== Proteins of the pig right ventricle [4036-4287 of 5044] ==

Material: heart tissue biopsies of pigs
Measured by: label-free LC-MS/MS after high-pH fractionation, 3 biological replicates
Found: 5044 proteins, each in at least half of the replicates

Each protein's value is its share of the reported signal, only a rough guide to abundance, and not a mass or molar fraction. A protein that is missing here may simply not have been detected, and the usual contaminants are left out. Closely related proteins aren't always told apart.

EXOSC1 (exosome component 1) [ENSSSCP00000011207] | 4.1 ppm
B3GAT3 (beta-1,3-glucuronyltransferase 3) [ENSSSCP00000024437] | 4.1 ppm
MICU2 (mitochondrial calcium uptake 2) [ENSSSCP00000021532] | 4.1 ppm, found in 2 of 3
INTS3 (integrator complex subunit 3) [ENSSSCP00000007005] | 4.1 ppm
IPO4 (importin 4) [ENSSSCP00000002186] | 4.1 ppm
GHDC (GH3 domain-containing protein) [ENSSSCP00000018444] | 4.1 ppm
PPIL2 (peptidylprolyl isomerase (cyclophilin)-like 2) [ENSSSCP00000010756] | 4.1 ppm
SMNDC1 (survival motor neuron domain containing 1) [ENSSSCP00000026180] | 4.1 ppm
UBE2Q1 (ubiquitin-conjugating enzyme E2Q family member 1) [ENSSSCP00000006976] | 4.1 ppm
APOM (Apolipoprotein M) [Q2LE37] | 4.1 ppm
FMO1 (Sus scrofa flavin containing monooxygenase 1 (FMO1), mRNA.) [ENSSSCP00000016191] | 4.1 ppm
ENSSSCG00000030600 (Uncharacterized protein) [ENSSSCP00000020169] | 4.1 ppm
EMC8 (ER membrane protein complex subunit 8) [ENSSSCP00000021763] | 4.1 ppm, found in 2 of 3
ASAP2 (ArfGAP with SH3 domain, ankyrin repeat and PH domain 2) [ENSSSCP00000009211] | 4.1 ppm
GCLC (glutamate-cysteine ligase, catalytic subunit) [ENSSSCP00000001618] | 4 ppm
STIM1 (stromal interaction molecule 1) [ENSSSCP00000015711] | 4 ppm
ENSSSCG00000028220 (Uncharacterized protein) [ENSSSCP00000020023] | 4 ppm
ENSSSCG00000005113 (protein phosphatase 2, regulatory subunit B, epsilon isoform) [ENSSSCP00000005495] | 4 ppm, found in 2 of 3
RREB1 (ras responsive element binding protein 1) [ENSSSCP00000001092] | 4 ppm, found in 2 of 3
ENSSSCG00000020903 (nudix (nucleoside diphosphate linked moiety X)-type motif 4) [ENSSSCP00000020774] | 4 ppm
TRABD (TraB domain containing) [ENSSSCP00000001042] | 4 ppm
TRAPPC13 (trafficking protein particle complex 13) [ENSSSCP00000017957] | 4 ppm
PTBP3 (Sus scrofa ROD1 regulator of differentiation 1 (S. pombe) (ROD1), mRNA.) [ENSSSCP00000005863] | 4 ppm
CCDC186 (coiled-coil domain containing 186) [ENSSSCP00000011345] | 4 ppm
FKBP7 (FK506 binding protein 7) [ENSSSCP00000016951] | 4 ppm
SPAST [ENSSSCP00000009083] | 4 ppm
NKIRAS2 (NFKB inhibitor interacting Ras-like 2) [ENSSSCP00000018457] | 4 ppm
PET100 (PET100 homolog (S. cerevisiae)) [ENSSSCP00000014432] | 4 ppm, found in 2 of 3
PAK1 (p21 protein (Cdc42/Rac)-activated kinase 1) [ENSSSCP00000015799] | 4 ppm
NCOA3 (nuclear receptor coactivator 3) [ENSSSCP00000007946] | 4 ppm, found in 2 of 3
SH3D19 (SH3 domain containing 19) [ENSSSCP00000025759] | 4 ppm
MOSPD2 (motile sperm domain containing 2) [ENSSSCP00000012914] | 4 ppm
IRF2BP1 (interferon regulatory factor 2 binding protein 1) [ENSSSCP00000003347] | 4 ppm
EDC3 (enhancer of mRNA decapping 3) [ENSSSCP00000002082] | 4 ppm
LYVE1 (lymphatic vessel endothelial hyaluronan receptor 1) [ENSSSCP00000027375] | 4 ppm
C19orf25 (chromosome 19 open reading frame 25) [ENSSSCP00000027259] | 4 ppm
STAT2 (Signal transducer and activator of transcription 2) [O02799] | 4 ppm, found in 2 of 3
ENSSSCG00000027345 (Uncharacterized protein) [ENSSSCP00000024833] | 4 ppm, found in 2 of 3
RNASE4 (ribonuclease, RNase A family, 4) [ENSSSCP00000022277] | 4 ppm
GPRC5B (G protein-coupled receptor, class C, group 5, member B) [ENSSSCP00000008395] | 4 ppm
PIR (pirin (iron-binding nuclear protein)) [ENSSSCP00000028494] | 4 ppm
TOMM40L (translocase of outer mitochondrial membrane 40 homolog (yeast)-like) [ENSSSCP00000006774] | 4 ppm, found in 2 of 3
URI1 (URI1, prefoldin-like chaperone) [ENSSSCP00000022868] | 4 ppm, found in 2 of 3
SERPINB10 (serpin peptidase inhibitor, clade B (ovalbumin), member 10) [ENSSSCP00000005260] | 4 ppm
UBE2G2 (ubiquitin-conjugating enzyme E2G 2) [ENSSSCP00000024078] | 3.9 ppm
PHYHD1 (phytanoyl-CoA dioxygenase domain containing 1) [ENSSSCP00000006069] | 3.9 ppm, found in 2 of 3
ENSSSCG00000013146 (family with sequence similarity 111, member A) [ENSSSCP00000013978] | 3.9 ppm
TMA16 (translation machinery associated 16 homolog (S. cerevisiae)) [ENSSSCP00000009482] | 3.9 ppm
ENSSSCG00000007688 (Uncharacterized protein) [ENSSSCP00000008210] | 3.9 ppm
TM9SF4 (transmembrane 9 superfamily protein member 4) [ENSSSCP00000007715] | 3.9 ppm, found in 2 of 3
DBH (dopamine beta-hydroxylase (dopamine beta-monooxygenase)) [ENSSSCP00000006151] | 3.9 ppm
ENSSSCG00000021567 (Uncharacterized protein) [ENSSSCP00000022534] | 3.9 ppm, found in 2 of 3
NRIP2 (nuclear receptor interacting protein 2) [ENSSSCP00000000789] | 3.9 ppm
TMEM205 (transmembrane protein 205) [ENSSSCP00000014476] | 3.9 ppm
PGM2L1 (phosphoglucomutase 2-like 1) [ENSSSCP00000015757] | 3.9 ppm
JMY (junction mediating and regulatory protein, p53 cofactor) [ENSSSCP00000015006] | 3.9 ppm
FNBP1 (formin binding protein 1) [ENSSSCP00000006095] | 3.9 ppm
NELFE (negative elongation factor complex member E) [ENSSSCP00000001523] | 3.9 ppm
TRAPPC8 (Uncharacterized protein) [ENSSSCP00000004035] | 3.9 ppm
TIMM22 (translocase of inner mitochondrial membrane 22 homolog (yeast)) [ENSSSCP00000018862] | 3.9 ppm, found in 2 of 3
ARL15 (ADP-ribosylation factor-like 15) [ENSSSCP00000017903] | 3.9 ppm
TRRAP (transformation/transcription domain-associated protein) [ENSSSCP00000027443] | 3.9 ppm
COL4A1 (collagen, type IV, alpha 1) [ENSSSCP00000010190] | 3.9 ppm
CA14 (carbonic anhydrase XIV) [ENSSSCP00000019323] | 3.9 ppm
TAOK1 (Uncharacterized protein) [ENSSSCP00000018848] | 3.9 ppm
HACD3 (protein tyrosine phosphatase-like A domain containing 1) [ENSSSCP00000005311] | 3.9 ppm
ENSSSCG00000030054 [ENSSSCP00000020748] | 3.9 ppm
CUL4B (Uncharacterized protein) [ENSSSCP00000013401] | 3.9 ppm
ENSSSCG00000029076 (Uncharacterized protein) [ENSSSCP00000020908] | 3.8 ppm
SULF2 (Uncharacterized protein) [ENSSSCP00000007944] | 3.8 ppm
ENSSSCG00000029921 [ENSSSCP00000022769] | 3.8 ppm
RAB22A (Sus scrofa RAB22A, member RAS oncogene family (RAB22A), mRNA.) [ENSSSCP00000008010] | 3.8 ppm, found in 2 of 3
CPSF3 (cleavage and polyadenylation specific factor 3, 73kDa) [ENSSSCP00000024676] | 3.8 ppm
ENSSSCG00000015351 (transmembrane protein 106B) [ENSSSCP00000016279] | 3.8 ppm
ABCA8 [ENSSSCP00000022253] | 3.8 ppm
RHOG [ENSSSCP00000019829] | 3.8 ppm, found in 2 of 3
SULT1A3 (Uncharacterized protein) [ENSSSCP00000025098] | 3.8 ppm
ENSSSCG00000006993 (Uncharacterized protein) [ENSSSCP00000007451] | 3.8 ppm
EMC3 (ER membrane protein complex subunit 3) [ENSSSCP00000012322] | 3.8 ppm
GGPS1 (Uncharacterized protein) [ENSSSCP00000010831] | 3.8 ppm
ENSSSCG00000028272 (Uncharacterized protein) [ENSSSCP00000024424] | 3.8 ppm
ENSSSCG00000001005 (proteasome (prosome, macropain) assembly chaperone 4) [ENSSSCP00000001075] | 3.8 ppm
ENSSSCG00000027341 (Uncharacterized protein) [ENSSSCP00000019212] | 3.8 ppm, found in 2 of 3
APOD (Uncharacterized protein) [ENSSSCP00000012602] | 3.8 ppm
ZNF768 (zinc finger protein 768) [ENSSSCP00000027812] | 3.8 ppm
ENSSSCG00000026482 (Uncharacterized protein) [ENSSSCP00000027875] | 3.8 ppm
ELP2 (elongator acetyltransferase complex subunit 2) [ENSSSCP00000019467] | 3.8 ppm
ENSSSCG00000000254 (tensin like C1 domain containing phosphatase (tensin 2)) [ENSSSCP00000000269] | 3.8 ppm
SLC25A22 (solute carrier family 25 (mitochondrial carrier: glutamate), member 22) [ENSSSCP00000013654] | 3.8 ppm
ENSSSCG00000027683 (ubiquitin specific peptidase 39) [ENSSSCP00000026349] | 3.8 ppm, found in 2 of 3
SCN3A (sodium channel, voltage-gated, type III, alpha subunit) [ENSSSCP00000016861] | 3.8 ppm, found in 2 of 3
AP2S1 (adaptor-related protein complex 2, sigma 1 subunit) [ENSSSCP00000003362] | 3.8 ppm
PDCD2 (Sus scrofa programmed cell death 2 (PDCD2), mRNA.) [ENSSSCP00000019655] | 3.8 ppm
UBXN7 (UBX domain protein 7) [ENSSSCP00000026521] | 3.7 ppm
VAC14 (Uncharacterized protein) [ENSSSCP00000002945] | 3.7 ppm
TBC1D8B (TBC1 domain family, member 8B (with GRAM domain)) [ENSSSCP00000028802] | 3.7 ppm
DTD1 (D-tyrosyl-tRNA deacylase 1) [ENSSSCP00000007561] | 3.7 ppm, found in 2 of 3
KIF21A (kinesin family member 21A) [ENSSSCP00000000826] | 3.7 ppm, found in 2 of 3
ZC3HC1 (zinc finger, C3HC-type containing 1) [ENSSSCP00000027411] | 3.7 ppm
EIF4EBP1 (eukaryotic translation initiation factor 4E binding protein 1) [ENSSSCP00000019589] | 3.7 ppm
DCAF6 [ENSSSCP00000021576] | 3.7 ppm, found in 2 of 3
ENSSSCG00000026443 (Uncharacterized protein) [ENSSSCP00000025376] | 3.7 ppm
DVL2 [ENSSSCP00000019910] | 3.7 ppm
THOC1 (THO complex 1) [ENSSSCP00000022290] | 3.7 ppm
ENSSSCG00000028703 (cyclin T1) [ENSSSCP00000023733] | 3.7 ppm
XAB2 (XPA binding protein 2) [ENSSSCP00000014433] | 3.7 ppm
KBTBD11 (kelch repeat and BTB (POZ) domain containing 11) [ENSSSCP00000026979] | 3.7 ppm
ENSSSCG00000013783 (Uncharacterized protein) [ENSSSCP00000014655] | 3.7 ppm
MTMR3 (myotubularin related protein 3) [ENSSSCP00000010666] | 3.7 ppm
CASP6 (caspase 6, apoptosis-related cysteine peptidase) [ENSSSCP00000009746] | 3.7 ppm
TNNT1 (Sus scrofa troponin T type 1 (skeletal, slow) (TNNT1), mRNA.) [ENSSSCP00000026745] | 3.7 ppm
CADM3 (cell adhesion molecule 3) [ENSSSCP00000006838] | 3.7 ppm
ENSSSCG00000030357 (Uncharacterized protein) [ENSSSCP00000021767] | 3.7 ppm
TBC1D24 [ENSSSCP00000027003] | 3.7 ppm
ENSSSCG00000029475 (Uncharacterized protein) [ENSSSCP00000024925] | 3.7 ppm, found in 2 of 3
ENSSSCG00000027352 (Uncharacterized protein) [ENSSSCP00000019530] | 3.7 ppm
SFRP1 (secreted frizzled-related protein 1) [ENSSSCP00000021285] | 3.7 ppm
ENSSSCG00000020907 (Uncharacterized protein) [ENSSSCP00000028209] | 3.7 ppm
ENSSSCG00000012102 [ENSSSCP00000031017] | 3.7 ppm, found in 2 of 3
CEP41 (centrosomal protein 41kDa) [ENSSSCP00000017541] | 3.7 ppm
PROCR (protein C receptor, endothelial) [ENSSSCP00000026282] | 3.7 ppm
CTH (cystathionine gamma-lyase) [ENSSSCP00000004099] | 3.7 ppm
IFI44 (interferon-induced protein 44) [ENSSSCP00000004071] | 3.7 ppm, found in 2 of 3
ENSSSCG00000021201 (Uncharacterized protein) [ENSSSCP00000027776] | 3.7 ppm
ENSSSCG00000009721 (Uncharacterized protein) [ENSSSCP00000010381] | 3.7 ppm
ENSSSCG00000021469 (Uncharacterized protein) [ENSSSCP00000024114] | 3.7 ppm
ENSSSCG00000011558 (jagunal homolog 1 (Drosophila)) [ENSSSCP00000012317] | 3.6 ppm
ABCB1 (Uncharacterized protein) [ENSSSCP00000016317] | 3.6 ppm
CHKB [ENSSSCP00000019649] | 3.6 ppm
ACP2 (Uncharacterized protein) [ENSSSCP00000014070] | 3.6 ppm
RBPJ (Recombining binding protein suppressor of hairless) [ENSSSCP00000022090] | 3.6 ppm
ENSSSCG00000026631 (solute carrier family 25 (mitochondrial carrier) [ENSSSCP00000022128] | 3.6 ppm, found in 2 of 3
PDZD8 (PDZ domain containing 8) [ENSSSCP00000011368] | 3.6 ppm
RAB9A (RAB9A, member RAS oncogene family) [ENSSSCP00000012906] | 3.6 ppm
ARAP1 (ArfGAP with RhoGAP domain, ankyrin repeat and PH domain 1) [ENSSSCP00000015735] | 3.6 ppm
ENSSSCG00000016106 (Uncharacterized protein) [ENSSSCP00000017064] | 3.6 ppm
NGLY1 (N-glycanase 1) [ENSSSCP00000011963] | 3.6 ppm
C1orf27 (chromosome 1 open reading frame 27) [ENSSSCP00000016516] | 3.6 ppm, found in 2 of 3
ELP4 (elongator acetyltransferase complex subunit 4) [ENSSSCP00000014152] | 3.6 ppm
ENSSSCG00000024572 [ENSSSCP00000025454] | 3.6 ppm
ENSSSCG00000027995 (Uncharacterized protein) [ENSSSCP00000019798] | 3.6 ppm
AVEN (apoptosis, caspase activation inhibitor) [ENSSSCP00000028068] | 3.6 ppm
CREBBP (CREB binding protein) [ENSSSCP00000008490] | 3.6 ppm
CTSL (Procathepsin L) [Q28944] | 3.6 ppm
ENSSSCG00000008422 (Uncharacterized protein) [ENSSSCP00000008989] | 3.6 ppm
CPT1A (carnitine palmitoyltransferase 1A (liver)) [ENSSSCP00000013694] | 3.6 ppm, found in 2 of 3
PARP4 (Uncharacterized protein) [ENSSSCP00000022040] | 3.6 ppm
ENSSSCG00000016783 (OTU deubiquitinase with linear linkage specificity) [ENSSSCP00000017778] | 3.6 ppm
DICER1 (dicer 1, ribonuclease type III) [ENSSSCP00000019791] | 3.6 ppm
NSUN6 (Uncharacterized protein) [ENSSSCP00000011777] | 3.5 ppm
ENSSSCG00000030635 (Uncharacterized protein) [ENSSSCP00000027910] | 3.5 ppm
MYO1E (myosin IE) [ENSSSCP00000004942] | 3.5 ppm
DNAJC1 [ENSSSCP00000019768] | 3.5 ppm
ISLR (Uncharacterized protein) [ENSSSCP00000002089] | 3.5 ppm
ENSSSCG00000026218 (factor interacting with PAPOLA and CPSF1) [ENSSSCP00000024521] | 3.5 ppm
ENSSSCG00000007758 [ENSSSCP00000030156] | 3.5 ppm, found in 2 of 3
HDAC10 (Uncharacterized protein) [ENSSSCP00000022067] | 3.5 ppm
FNDC3A [ENSSSCP00000027551] | 3.5 ppm
OLFML2A (olfactomedin-like 2A) [ENSSSCP00000005990] | 3.5 ppm
SIRT4 (sirtuin 4) [ENSSSCP00000010568] | 3.5 ppm
NFYB (nuclear transcription factor Y, beta) [ENSSSCP00000000899] | 3.5 ppm
SHARPIN (SHANK-associated RH domain interactor) [ENSSSCP00000006323] | 3.5 ppm
CCAR1 (cell division cycle and apoptosis regulator 1) [ENSSSCP00000010920] | 3.5 ppm
PIK3R4 (Uncharacterized protein) [ENSSSCP00000022486] | 3.5 ppm
GALNT2 (polypeptide N-acetylgalactosaminyltransferase 2) [ENSSSCP00000010862] | 3.5 ppm
CNOT9 (RCD1 required for cell differentiation1 homolog (S. pombe)) [ENSSSCP00000017156] | 3.5 ppm
KIAA1217 [ENSSSCP00000011811] | 3.5 ppm
PLAT (plasminogen activator, tissue) [ENSSSCP00000007494] | 3.5 ppm
ATP6V1G2 (V-type proton ATPase subunit G 2) [Q9TSV6] | 3.5 ppm
VAMP7 (vesicle-associated membrane protein 7) [ENSSSCP00000025534] | 3.5 ppm
ENSSSCG00000029487 (Uncharacterized protein) [ENSSSCP00000024737] | 3.5 ppm
ENSSSCG00000027264 (Uncharacterized protein) [ENSSSCP00000028096] | 3.5 ppm
MTUS2 (Uncharacterized protein) [ENSSSCP00000027685] | 3.5 ppm
CPN1 (carboxypeptidase N, polypeptide 1) [ENSSSCP00000011235] | 3.4 ppm
CORIN (corin, serine peptidase) [ENSSSCP00000009394] | 3.4 ppm
ENSSSCG00000030197 (Uncharacterized protein) [ENSSSCP00000027682] | 3.4 ppm
MCRIP2 (family with sequence similarity 195, member A) [ENSSSCP00000008538] | 3.4 ppm
ENSSSCG00000024123 (cell division cycle 26) [ENSSSCP00000022366] | 3.4 ppm
AVIL (advillin) [ENSSSCP00000023779] | 3.4 ppm
ENSSSCG00000022345 (Uncharacterized protein) [ENSSSCP00000021500] | 3.4 ppm
VPS18 (vacuolar protein sorting 18 homolog (S. cerevisiae)) [ENSSSCP00000005129] | 3.4 ppm
FAR1 (Fatty acyl-CoA reductase 1) [ENSSSCP00000019772] | 3.4 ppm, found in 2 of 3
ATG9A (autophagy related 9A) [ENSSSCP00000017174] | 3.4 ppm
SEC11A (SEC11 homolog A (S. cerevisiae)) [ENSSSCP00000022678] | 3.4 ppm
RPS6KB1 (Uncharacterized protein) [ENSSSCP00000018724] | 3.4 ppm
EPM2AIP1 (EPM2A (laforin) interacting protein 1) [ENSSSCP00000023907] | 3.4 ppm
MPDZ (multiple PDZ domain protein) [ENSSSCP00000005581] | 3.4 ppm
COG1 (component of oligomeric golgi complex 1) [ENSSSCP00000018275] | 3.4 ppm
PPCDC (phosphopantothenoylcysteine decarboxylase) [ENSSSCP00000022843] | 3.4 ppm, found in 2 of 3
NPC2 (NPC intracellular cholesterol transporter 2) [O97763] | 3.4 ppm
PCMTD1 (protein-L-isoaspartate (D-aspartate) O-methyltransferase domain containing 1) [ENSSSCP00000006680] | 3.4 ppm
PLPP1 (phosphatidic acid phosphatase type 2A) [ENSSSCP00000017921] | 3.4 ppm
EBNA1BP2 (EBNA1 binding protein 2) [ENSSSCP00000019639] | 3.4 ppm
GNPAT (glyceronephosphate O-acyltransferase) [ENSSSCP00000010852] | 3.4 ppm
ENSSSCG00000012036 (chromosome 21 open reading frame 59) [ENSSSCP00000012818] | 3.4 ppm, found in 2 of 3
REL (v-rel avian reticuloendotheliosis viral oncogene homolog) [ENSSSCP00000008954] | 3.4 ppm
ENSSSCG00000009069 (chromosome 4 open reading frame 33) [ENSSSCP00000009678] | 3.4 ppm
GSTT1 [ENSSSCP00000010737] | 3.3 ppm
FMNL3 (Uncharacterized protein) [ENSSSCP00000026968] | 3.3 ppm
DPF2 (D4, zinc and double PHD fingers family 2) [ENSSSCP00000013819] | 3.3 ppm
SSH3 (slingshot protein phosphatase 3) [ENSSSCP00000025655] | 3.3 ppm
TRAFD1 (TRAF-type zinc finger domain containing 1) [ENSSSCP00000029323] | 3.3 ppm
ANKHD1 (Sus scrofa ankyrin repeat and KH domain containing 1 (ANKHD1), mRNA.) [ENSSSCP00000015281] | 3.3 ppm
CROT (carnitine O-octanoyltransferase) [ENSSSCP00000016318] | 3.3 ppm
CCK (Cholecystokinin) [P01356] | 3.3 ppm
C1orf21 (chromosome 1 open reading frame 21) [ENSSSCP00000016501] | 3.3 ppm
ENSSSCG00000004428 (Uncharacterized protein) [ENSSSCP00000004778] | 3.3 ppm
ZC3H11A (zinc finger CCCH-type containing 11A) [ENSSSCP00000027296] | 3.3 ppm
STK11 (serine/threonine kinase 11) [ENSSSCP00000014278] | 3.3 ppm
SPRYD7 (SPRY domain containing 7) [ENSSSCP00000010021] | 3.3 ppm, found in 2 of 3
PDRG1 (Uncharacterized protein) [ENSSSCP00000007706] | 3.3 ppm
SYN2 (synapsin II) [ENSSSCP00000019938] | 3.3 ppm
JCAD [ENSSSCP00000019738] | 3.3 ppm, found in 2 of 3
NUP37 (Uncharacterized protein) [ENSSSCP00000000919] | 3.3 ppm
AMPD3 (adenosine monophosphate deaminase 3) [ENSSSCP00000021744] | 3.3 ppm
MICU1 (mitochondrial calcium uptake 1) [ENSSSCP00000010969] | 3.3 ppm
TMEM85 (ER membrane protein complex subunit 4) [ENSSSCP00000023707] | 3.3 ppm, found in 2 of 3
ENSSSCG00000028900 [ENSSSCP00000024079] | 3.3 ppm, found in 2 of 3
ENSSSCG00000002545 (zinc finger, FYVE domain containing 21) [ENSSSCP00000002754] | 3.3 ppm
PPAN (peter pan homolog (Drosophila)) [ENSSSCP00000014525] | 3.3 ppm, found in 2 of 3
COMMD4 (COMM domain containing 4) [ENSSSCP00000002059] | 3.3 ppm
EP400 (E1A binding protein p400) [ENSSSCP00000026151] | 3.2 ppm
ENSSSCG00000010705 (glia maturation factor, gamma) [ENSSSCP00000011409] | 3.2 ppm, found in 2 of 3
OSGEPL1 (O-sialoglycoprotein endopeptidase-like 1) [ENSSSCP00000016998] | 3.2 ppm
LYAR (Ly1 antibody reactive) [ENSSSCP00000009304] | 3.2 ppm
ENSSSCG00000010757 (early B-cell factor 3) [ENSSSCP00000011467] | 3.2 ppm
NIFK [ENSSSCP00000016670] | 3.2 ppm
RNASEH1 (ribonuclease H1) [ENSSSCP00000027507] | 3.2 ppm
RPL7L1 (Large ribosomal subunit protein uL30) [A5GFQ0] | 3.2 ppm, found in 2 of 3
ENSSSCG00000000921 (Uncharacterized protein) [ENSSSCP00000000983] | 3.2 ppm
LPIN1 (Sus scrofa lipin 1 (LPIN1), mRNA.) [ENSSSCP00000024789] | 3.2 ppm
ICA1 (Uncharacterized protein) [ENSSSCP00000016273] | 3.2 ppm
ENSSSCG00000027723 (Uncharacterized protein) [ENSSSCP00000019173] | 3.2 ppm, found in 2 of 3
STX6 (syntaxin 6) [ENSSSCP00000016475] | 3.2 ppm
VPS13A (vacuolar protein sorting 13 homolog A (S. cerevisiae)) [ENSSSCP00000005673] | 3.2 ppm
ATP6AP2 (Uncharacterized protein) [ENSSSCP00000029558] | 3.2 ppm
ENSSSCG00000014060 [ENSSSCP00000014951] | 3.2 ppm, found in 2 of 3
TSC22D1 (Uncharacterized protein) [ENSSSCP00000010058] | 3.2 ppm, found in 2 of 3
IRAK4 (Sus scrofa interleukin-1 receptor-associated kinase 4 (IRAK4), mRNA.) [ENSSSCP00000000849] | 3.2 ppm
MAP2 (microtubule-associated protein 2) [ENSSSCP00000017110] | 3.2 ppm
BRIX1 (BRX1, biogenesis of ribosomes, homolog (S. cerevisiae)) [ENSSSCP00000017826] | 3.2 ppm
MGRN1 (Uncharacterized protein) [ENSSSCP00000008467] | 3.2 ppm
GTSE1 (G-2 and S-phase expressed 1) [ENSSSCP00000000003] | 3.2 ppm
ADAM9 (Uncharacterized protein) [ENSSSCP00000016755] | 3.2 ppm
PPWD1 (Sus scrofa peptidylprolyl isomerase domain and WD repeat containing 1 (PPWD1), mRNA.) [ENSSSCP00000017953] | 3.2 ppm
STX16 (Sus scrofa syntaxin 16 (STX16), mRNA.) [ENSSSCP00000008015] | 3.2 ppm
GALNT7 (polypeptide N-acetylgalactosaminyltransferase 7) [ENSSSCP00000010365] | 3.2 ppm
ENSSSCG00000027034 (Uncharacterized protein) [ENSSSCP00000027590] | 3.1 ppm, found in 2 of 3
MMP2 (matrix metallopeptidase 2 (gelatinase A, 72kDa gelatinase, 72kDa type IV collagenase)) [ENSSSCP00000003049] | 3.1 ppm
MAN2C1 (mannosidase, alpha, class 2C, member 1) [ENSSSCP00000002056] | 3.1 ppm
ENSSSCG00000017837 (RAP1 GTPase activating protein 2) [ENSSSCP00000018897] | 3.1 ppm
NXF1 (nuclear RNA export factor 1) [ENSSSCP00000025799] | 3.1 ppm